# Neurolysin, mitochondrial (NLN), Gallus gallus

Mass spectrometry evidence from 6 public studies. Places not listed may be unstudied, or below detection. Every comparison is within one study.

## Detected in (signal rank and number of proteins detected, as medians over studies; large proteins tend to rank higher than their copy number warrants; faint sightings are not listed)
brain | no. 1800 of 6300 (1 study)
embryonic fibroblasts | no. 1300 of 2300 (1 study)
DT40 cells | no. 2600 of 5100 (2 studies, 2600 to 2700)
liver | no. 3000 of 5300 (1 study)

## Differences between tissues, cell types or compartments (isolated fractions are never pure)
migrasomes (trypsin) vs cell body [Gallus gallus embryo cells]: 1.4-fold higher (n=2)